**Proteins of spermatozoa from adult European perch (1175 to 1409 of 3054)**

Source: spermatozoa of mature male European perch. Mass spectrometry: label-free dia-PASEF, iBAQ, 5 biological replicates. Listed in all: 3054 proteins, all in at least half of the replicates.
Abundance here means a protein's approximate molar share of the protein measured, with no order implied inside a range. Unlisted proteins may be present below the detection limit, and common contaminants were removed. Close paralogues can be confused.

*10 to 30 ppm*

| Id | Description |
| --- | --- |
| A0A484BY60 | Inactive dual specificity phosphatase 27 |
| A0A484BZC8 | RNA helicase |
| A0A484C217 | Ribonuclease P protein subunit p30 |
| A0A484C2B9 | CENP-T/Histone H4 histone fold domain-containing protein |
| A0A484C2L4 | PH domain-containing protein |
| A0A484C827 | UBZ1-type domain-containing protein |
| A0A484C8G9 | Atypical kinase COQ8A, mitochondrial |
| A0A484CAE1 | RRM domain-containing protein |
| A0A484CAY6 | Protein FAM184A/B N-terminal domain-containing protein |
| A0A484CCR6 | DUF3719 domain-containing protein |
| A0A484CDL2 | Ras-GEF domain-containing protein |
| A0A484CDZ9 | Hcy-binding domain-containing protein |
| A0A484CEE6 | SH3 domain-containing protein |
| A0A484CEN6 | AAA+ ATPase domain-containing protein |
| A0A484CH00 | GATOR complex protein NPRL3 |
| A0A484CJ01 | Ig-like domain-containing protein |
| A0A484CJB7 | C2H2-type domain-containing protein |
| A0A484CKL3 | E2F/DP family winged-helix DNA-binding domain-containing protein |
| A0A484CKV8 | Ion transport domain-containing protein |
| A0A484CL27 | non-specific serine/threonine protein kinase |
| A0A484CL35 | RRM domain-containing protein |
| A0A484CS26 | G-protein coupled receptors family 1 profile domain-containing protein |
| A0A484CT16 | Protein CMSS1 |
| A0A484CT44 | Ig-like domain-containing protein |
| A0A484CU49 | Bestrophin homolog |
| A0A484CU71 | Kinesin-like protein |
| A0A484CXC1 | Beta/gamma crystallin 'Greek key' domain-containing protein |
| A0A484CZG7 | Gamma-aminobutyric acid receptor subunit pi |
| A0A484D1G1 | Amino acid transporter transmembrane domain-containing protein |
| A0A484D459 | Glucose-6-phosphate isomerase |
| A0A484D4J8 | LIM zinc-binding domain-containing protein |
| A0A484D542 | AB hydrolase-1 domain-containing protein |
| A0A484D5H1 | Molybdate-anion transporter |
| A0A484D777 | Voltage-gated calcium channel subunit alpha C-terminal domain-containing protein |
| A0A484D8A3 | SAM domain-containing protein |
| A0A484D9K8 | Aromatic-L-amino-acid decarboxylase |
| A0A484DAL3 | ETS domain-containing protein |
| A0A484DAU4 | Transmembrane protein 132D |
| A0A484DBR5 | Hyaluronan/mRNA-binding protein domain-containing protein |
| A0A484DDI8 | Outer dense fiber protein 2 |
| A0A484DHZ9 | J domain-containing protein |
| A0A484DMU7 | FIP-RBD domain-containing protein |
| A0A6A5DMM5 | SH3 domain-containing protein |
| A0A6A5DPE6 | F-box domain-containing protein |
| A0A6A5DQP6 | Uncharacterized protein |
| A0A6A5DTS3 | protein-serine/threonine phosphatase |
| A0A6A5DV33 | C2H2-type domain-containing protein |
| A0A6A5DWE2 | EF-hand domain-containing protein |
| A0A6A5DWT4 | AIG1-type G domain-containing protein |
| A0A6A5DY94 | FYVE-type domain-containing protein |
| A0A6A5DYH1 | Zinc finger and BTB domain-containing protein 18.2 |
| A0A6A5E1Y1 | MSP domain-containing protein |
| A0A6A5E283 | J domain-containing protein |
| A0A6A5E2I6 | Thioredoxin domain-containing protein |
| A0A6A5E2P1 | Oxysterol-binding protein |
| A0A6A5E381 | Ribosome receptor lysine/proline rich domain-containing protein |
| A0A6A5E3E9 | Unconventional myosin-X |
| A0A6A5E3M6 | PDZ domain-containing protein |
| A0A6A5E439 | Hyaluronan/mRNA-binding protein domain-containing protein |
| A0A6A5E4X0 | Phospholipid/glycerol acyltransferase domain-containing protein |
| A0A6A5E5I1 | Transcription factor E2-alpha |
| A0A6A5E5S5 | DDB1- and CUL4-associated factor 10 |
| A0A6A5E640 | Neurotransmitter-gated ion-channel ligand-binding domain-containing protein |
| A0A6A5E641 | Ketimine reductase mu-crystallin |
| A0A6A5E6F5 | Propionyl-CoA carboxylase beta chain, mitochondrial |
| A0A6A5E6I0 | RH2 domain-containing protein |
| A0A6A5E6W5 | Thymidylate kinase-like domain-containing protein |
| A0A6A5E6Y1 | Uncharacterized protein |
| A0A6A5E957 | Ig-like domain-containing protein |
| A0A6A5E9F9 | LEM domain-containing protein |
| A0A6A5EA63 | YjeF N-terminal domain-containing protein |
| A0A6A5EA75 | Serine/threonine-protein phosphatase |
| A0A6A5EAB4 | Shisa family member 2b |
| A0A6A5EAP8 | Centrosomal protein Cep63/Deup1 N-terminal domain-containing protein |
| A0A6A5EAV8 | KHA domain-containing protein |
| A0A6A5EB99 | CARD domain-containing protein |
| A0A6A5ECH2 | Cationic amino acid transporter C-terminal domain-containing protein |
| A0A6A5ECV3 | Pre-mRNA-splicing regulator WTAP |
| A0A6A5ED17 | Centrosomal protein CCDC61 |
| A0A6A5EDS8 | TGF-beta family profile domain-containing protein |
| A0A6A5EEC9 | Homeobox domain-containing protein |
| A0A6A5EEL1 | HAT C-terminal dimerisation domain-containing protein |
| A0A6A5EF03 | DUF4706 domain-containing protein |
| A0A6A5EF42 | Dynein axonemal intermediate chain 7 |
| A0A6A5EFK1 | Matrin-type domain-containing protein |
| A0A6A5EG37 | Ig-like domain-containing protein |
| A0A6A5EG58 | ACTC protein |
| A0A6A5EGJ0 | RING-type domain-containing protein |
| A0A6A5EGJ8 | PHD-type domain-containing protein |
| A0A6A5EGY8 | Solute carrier family 45 member 4 |
| A0A6A5EHP9 | Small ribosomal subunit protein uS5m |
| A0A6A5EHY4 | GYF domain-containing protein |
| A0A6A5EIZ6 | Integrator complex subunit 2 |
| A0A6A5EJB7 | AAA+ ATPase domain-containing protein |
| A0A6A5EJD0 | Fibroblast growth factor |
| A0A6A5ELM7 | Family with sequence similarity 117 member Aa |
| A0A6A5ELS1 | Non-specific serine/threonine protein kinase |
| A0A6A5EN96 | SH3 domain-containing protein |
| A0A6A5EQ69 | Serine/threonine-protein phosphatase |
| A0A6A5EQF6 | Integrase catalytic domain-containing protein |
| A0A6A5ES11 | PPM-type phosphatase domain-containing protein |
| A0A6A5ES46 | C2 domain-containing protein |
| A0A6A5ESL9 | HMG box domain-containing protein |
| A0A6A5ET38 | Cyclin-dependent kinase 5 activator |
| A0A6A5ETW7 | hexokinase |
| A0A6A5EVC2 | Arginine--tRNA ligase, cytoplasmic |
| A0A6A5EVH9 | Myocilin |
| A0A6A5EX32 | Tropomyosin alpha-1 chain |
| A0A6A5EXF5 | Cyclin N-terminal domain-containing protein |
| A0A6A5EXP6 | TNFR-Cys domain-containing protein |
| A0A6A5EYE3 | GATA-type domain-containing protein |
| A0A6A5F144 | LIM zinc-binding domain-containing protein |
| A0A6A5F1W5 | Cysteine protease |
| A0A6A5F3C7 | PUM-HD domain-containing protein |
| A0A6A5F562 | EF-hand domain-containing protein |
| A0A6A5F594 | RING-type E3 ubiquitin transferase |
| A0A6A5F6A1 | Beta-crystallin B3 |
| A0A6A5F700 | DH domain-containing protein |
| A0A6A5F7M3 | Peptidase S8/S53 domain-containing protein |
| A0A6A5F7P6 | F-actin-capping protein subunit alpha |
| A0A6A5F8M9 | Carboxypeptidase Q |
| A0A6A5F8P8 | Large ribosomal subunit protein uL29m |
| A0A6A5F8S8 | HMG box-containing protein 1 |
| A0A6A5F8Y3 | Angiopoietin-related protein 4 |
| A0A6A5F997 | UBX domain-containing protein |
| A0A6A5F9J3 | Protein prenyltransferase alpha subunit repeat containing 1 |
| A0A6A5F9Z8 | Outer mitochondrial transmembrane helix translocase |
| A0A6A5FAY6 | Solute carrier family 23 member 2 |
| A0A6A5FB73 | Beta/gamma crystallin 'Greek key' domain-containing protein |
| A0A6A5FB78 | Uncharacterized protein |
| A0A6A5FBY3 | Protein phosphatase 1H |
| A0A6A5FC55 | AAA+ ATPase domain-containing protein |
| A0A6A5FCJ5 | Succinate-semialdehyde dehydrogenase |
| A0A6A5FDA8 | Extended synaptotagmin-like protein 1a |
| A0A6A5FDU4 | Bromodomain-containing protein 1 |
| A0A6A5FE55 | Glutathione synthetase |
| A0A6A5FEJ3 | Serpin H1 |
| A0A6A5FFN4 | Ubiquitin carboxyl-terminal hydrolase 16 |
| A0A6A5FG38 | Arpin |
| A0A6A5FG71 | Band 7 domain-containing protein |
| A0A6A5FGV0 | Synaptic vesicle 2-related protein |
| A0A6A5FGV1 | Collagen IV NC1 domain-containing protein |
| A0A6A5FI56 | Organic solute carrier partner 1 |
| A0A6A5FIL6 | LIM zinc-binding domain-containing protein |
| A0A6A5FLR6 | C2H2-type domain-containing protein |
| A0A6A5FMI6 | AAA+ ATPase domain-containing protein |
| A0A6A5FP00 | Neuronal tyrosine-phosphorylated phosphoinositide-3-kinase adapter N-terminal domain-containing protein |
| A0A6A5FP57 | Fructose-bisphosphate aldolase |
| A0A6A5FP76 | F-actin-capping protein subunit beta |
| A0A6A5FQ34 | guanylate cyclase |
| A0A6A5FR47 | Polypeptide N-acetylgalactosaminyltransferase |
| A0A6A5FR94 | protein kinase C |
| A0A6A5FRF7 | Platelet-derived growth factor (PDGF) family profile domain-containing protein |
| A0A6A5FRT4 | ELMO domain-containing protein |
| A0A6A5FRZ3 | AAA+ ATPase domain-containing protein |
| A0A6A5FSH3 | Catenin (cadherin-associated protein), delta 1 |
| EPR50_G00002880 | SAM domain-containing protein |
| EPR50_G00008730 | Circadian associated repressor of transcription |
| EPR50_G00009940 | Core shell protein Gag P30 domain-containing protein |
| EPR50_G00010470 | N-acetyltransferase domain-containing protein |
| EPR50_G00013560 | IF rod domain-containing protein |
| EPR50_G00016170 | PH domain-containing protein |
| EPR50_G00020920 | Potassium channel voltage dependent KCNQ C-terminal domain-containing protein |
| EPR50_G00021330 | Platelet-derived growth factor (PDGF) family profile domain-containing protein |
| EPR50_G00021590 | Uncharacterized protein |
| EPR50_G00029420 | GHMP kinase N-terminal domain-containing protein |
| EPR50_G00030830 | Alpha-2-macroglobulin domain-containing protein |
| EPR50_G00054610 | Uncharacterized protein |
| EPR50_G00057020 | CXXC-type domain-containing protein |
| EPR50_G00057410 | snRNA-activating protein complex subunit 4 |
| EPR50_G00066840 | WD and tetratricopeptide repeats protein 1 |
| EPR50_G00070620 | KIND domain-containing protein |
| EPR50_G00090020 | C2H2-type domain-containing protein |
| EPR50_G00090110 | Uncharacterized protein |
| EPR50_G00091860 | Cadherin domain-containing protein |
| EPR50_G00124730 | Sodium/potassium-transporting ATPase subunit beta |
| EPR50_G00130750 | Myosin tail domain-containing protein |
| EPR50_G00132240 | RING-CH-type domain-containing protein |
| EPR50_G00134850 | PR domain zinc finger protein 15 |
| EPR50_G00142910 | Coiled-coil domain-containing protein 90B, mitochondrial |
| EPR50_G00156790 | Parvalbumin |
| EPR50_G00166860 | MAM domain-containing protein |
| EPR50_G00172890 | X-ray repair complementing defective repair in Chinese hamster cells 4 |
| EPR50_G00182560 | EMI domain-containing protein |
| EPR50_G00195320 | RING-type domain-containing protein |
| EPR50_G00200860 | Uncharacterized protein |
| EPR50_G00210130 | PDZ domain-containing protein |
| EPR50_G00230880 | Uncharacterized protein |
| EPR50_G00232290 | Adenosylhomocysteinase |
| EPR50_G00241700 | Receptor ligand binding region domain-containing protein |
| PFLUV_G00007610 | Phosphoinositide 3-kinase regulatory subunit 6 |
| PFLUV_G00013150 | Unc-93 homolog B1, TLR signaling regulator |
| PFLUV_G00017200 | Sushi domain-containing protein |
| PFLUV_G00021950 | Elastin |
| PFLUV_G00024380 | RNA 2-O ribose methyltransferase substrate binding domain-containing protein |
| PFLUV_G00033400 | DEP domain-containing protein 7 |
| PFLUV_G00034390 | Tropomyosin alpha-1 chain |
| PFLUV_G00048930 | Mimecan |
| PFLUV_G00050200 | G-protein coupled receptors family 1 profile domain-containing protein |
| PFLUV_G00053440 | Cyclin-T1 |
| PFLUV_G00054350 | Uncharacterized protein |
| PFLUV_G00058990 | Rho-GAP domain-containing protein |
| PFLUV_G00064600 | PDZ domain-containing protein |
| PFLUV_G00064780 | PDZ domain-containing protein |
| PFLUV_G00074200 | Calcineurin B homologous protein 3 |
| PFLUV_G00083510 | ribonuclease H |
| PFLUV_G00084810 | ACB domain-containing protein |
| PFLUV_G00086520 | C-type natriuretic peptide 1 |
| PFLUV_G00088780 | CARD domain-containing protein |
| PFLUV_G00090850 | C-type lectin domain-containing protein |
| PFLUV_G00098110 | Receptor for retinol uptake STRA6 |
| PFLUV_G00098850 | Major facilitator superfamily (MFS) profile domain-containing protein |
| PFLUV_G00101490 | E3 ubiquitin/ISG15 ligase TRIM25-like |
| PFLUV_G00105270 | Uncharacterized protein |
| PFLUV_G00109050 | Protein kinase domain-containing protein |
| PFLUV_G00123330 | Protein FAM196B |
| PFLUV_G00132640 | Ubiquitin-like protease family profile domain-containing protein |
| PFLUV_G00139860 | Gypsy retrotransposon integrase-like protein 1 |
| PFLUV_G00145990 | Ig-like domain-containing protein |
| PFLUV_G00149520 | DNA-binding protein SATB |
| PFLUV_G00158510 | Apolipoprotein Ea |
| PFLUV_G00159060 | Gap junction protein |
| PFLUV_G00179710 | Mannose receptor, C type 2 |
| PFLUV_G00183210 | Peptidase S1 domain-containing protein |
| PFLUV_G00190350 | Argininosuccinate lyase |
| PFLUV_G00195720 | interstitial collagenase |
| PFLUV_G00196000 | creatine kinase |
| PFLUV_G00197320 | Uncharacterized protein |
| PFLUV_G00198800 | C2H2-type domain-containing protein |
| PFLUV_G00229310 | ALMS motif domain-containing protein |
| PFLUV_G00240450 | RNA helicase |
| PFLUV_G00240950 | Collagen, type I, alpha 1b |
| PFLUV_G00263180 | Uncharacterized protein |
| PFLUV_G00264930 | WH2 domain-containing protein |
| PFLUV_G00277510 | AAA ATPase AAA+ lid domain-containing protein |